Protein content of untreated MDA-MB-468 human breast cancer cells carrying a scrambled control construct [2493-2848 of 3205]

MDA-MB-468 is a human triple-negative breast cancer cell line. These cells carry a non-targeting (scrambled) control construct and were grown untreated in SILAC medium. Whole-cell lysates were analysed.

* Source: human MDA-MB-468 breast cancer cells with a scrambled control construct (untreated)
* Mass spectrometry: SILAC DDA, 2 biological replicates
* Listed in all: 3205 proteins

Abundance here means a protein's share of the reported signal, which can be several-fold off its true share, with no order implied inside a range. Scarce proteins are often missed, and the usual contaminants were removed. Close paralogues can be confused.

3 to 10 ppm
* A0A1W2PNV4 – Actin-related protein 2/3 complex subunit 1A
* AAR2
* AATF
* ABCB7
* ACADS
* ACOT8
* ADGRL2
* ADISSP
* ADNP
* ADPGK
* AGPAT5
* AKAP8L
* AKT1S1
* ALDH6A1
* ALG8
* ANKFY1
* APOBEC3B
* ARAF/BRAF
* ARFGAP1
* ARHGEF7
* ARMC6
* ARMC8
* ASF1A
* ASF1B
* ATAD1
* ATP6AP1
* ATPAF2
* ATXN2
* B3GLCT
* BABAM1
* BCL9L
* BRAT1
* BRI3BP
* BRK1
* C11orf54
* C17orf75
* C5orf22
* C8orf33
* C8orf82
* CAPS
* CARMIL1
* CCDC22
* CD63
* CDK16/CDK14
* CEP164
* CERS2
* CFAP298
* CHID1
* CHMP2A
* CHMP2B
* CHMP3
* CIAO2A
* CLCC1
* CLDN3
* CLPB
* CMC2
* CMSS1
* COA3
* COG5
* COMMD1
* COMMD4
* COMMD5
* COPS7B
* CPOX
* CPSF1
* CRKL
* CRTAP
* CSTF3
* CTBP1
* CTH
* CTSS
* CYBA
* DCAF7
* DCK
* DCTN3
* DCTN4
* DCUN1D5
* DDX10
* DDX54
* DECR1
* DERA
* DERL2
* DHRS1
* DHX38
* DIS3
* DNAAF5
* DNAJC10
* DNTTIP2
* DPAGT1
* DPP4
* DRAP1
* DYNLL2
* EARS2
* ECI2
* ECSIT
* EDC3
* EEA1
* EFHD2
* EFL1
* EMC3
* ENPP4
* EPN1
* EXOC1
* EXOC5
* EXOSC10
* FAM114A1
* FBLIM1
* FGF2
* FNTA
* FUCA2
* FXR2
* GAK
* GAPVD1
* GID8
* GLMN
* GMPR2
* GNPAT
* GNS
* GOLGA2
* GOLGA4
* GON7
* GOSR1
* GPALPP1
* GSKIP
* GTF2A1
* GTF3C1
* GTF3C5
* GTPBP1
* HEXA
* HIP1R
* HK2
* HLCS
* HNRNPLL
* HSBP1
* HSF1
* HSPA14
* HSPA2
* IGF2BP2
* IK
* IMP3
* IMP4
* IMPA1
* IMPDH1
* INTS5
* IRF2BPL
* IWS1
* KCMF1
* KDELR2
* KIAA2013
* KIF11
* L2HGDH
* LAGE3
* LAMB1
* LANCL1
* LCMT1
* LCN2
* LEMD2
* LGMN
* LIG1
* LIG3
* LLGL2
* LLPH
* LMF2
* LPCAT1
* LPCAT2
* LPIN1
* LPP
* LUC7L
* LYAR
* LYPLAL1
* MACF1
* MAD2L1
* MAGT1
* MAPK3
* MARCHF5
* MCCC1
* MEPCE
* METTL13
* METTL3
* MFAP1
* MFSD10
* MICU1
* MID1
* MINPP1
* MLF2
* MMUT
* MPC2
* MRM3
* MRPL3
* MRPL40
* MRPL52
* MRPL54
* MRPL58
* MRPS26
* MT-ND5
* MTARC2/MTARC1
* MTOR
* MUC1
* MVK
* MZT2B/MZT2A
* NBAS
* NCBP2
* NDC80
* NDRG1
* NDRG2
* NDUFA7
* NDUFB1
* NDUFB4
* NDUFB8
* NECAP2
* NEDD1
* NFIC
* NFYB
* NHEJ1
* NIPSNAP3A
* NLE1
* NMI
* NOC4L
* NOP10
* NOP9
* NT5C3A
* NUF2
* NUP107
* OCRL
* ORC2
* OSBPL11
* P3H1
* PAIP2
* PAK4
* PANK4
* PARN
* PARP2
* PDPR
* PEX14
* PIAS1
* PIGK
* PIGT
* PIH1D1
* PIK3R4
* PKN2
* PLOD2
* PLPP2
* PMVK
* PNO1
* POLD3
* POLR1B
* PON2
* PPIL4
* PPM1A
* PPP1R10
* PPP2R1B
* PPP2R5C
* PREB
* PROCR
* PROM1
* PRPF38A
* PSME3IP1
* PTGES
* PTGR3
* PTPMT1
* PTPN1
* PTPN23
* PTPN6
* PTPRK
* PUM1
* PUS1
* RAB11FIP1
* RAB35
* RAB3GAP1
* RAB3GAP2
* RAP2C
* RAPH1
* RBBP5
* RBM42
* RBM47
* RETSAT
* RMDN3
* RNASEH2A
* RPF2
* RPP30
* RRAGC/RRAGD
* RRP1
* RTF2
* RTKN
* RTL8C/RTL8B
* RUSF1
* RWDD1
* S100A2
* S100A8
* SCD
* SCOC
* SDCBP
* SDR39U1
* SEC24A
* SELENOF
* SHC1/SHC2
* SIN3A
* SLC29A1
* SLC33A1
* SLC35E1
* SLC35F2
* SLC4A1AP
* SLC5A6
* SLK
* SNAPIN
* SNX4
* SPC25
* SPINT2
* SSU72
* STAM
* STAP2
* STAT6
* STK11IP
* STUB1
* STX7
* SUN2
* SWAP70
* TAB1
* TACO1
* TAP2
* TATDN1
* TCF25
* TDRKH
* TFAM
* TFAP2C
* TFIP11
* TGOLN2
* TIA1
* TIGD5
* TIMM29
* TJP1
* TJP3
* TM9SF4
* TMEM109
* TMEM167A
* TMEM263
* TMEM43
* TOR1A
* TRAPPC5
* TRIM47
* TTC4
* UBXN4
* UBXN7
* UCK2
* UTP14A
* VAMP7
* VKORC1L1
* VPS26B
* VPS33A
* WASHC2A/WASHC2C
* WDR11
* WDR4
* XAB2
* ZNF326
* ZNF638
* ZNRD2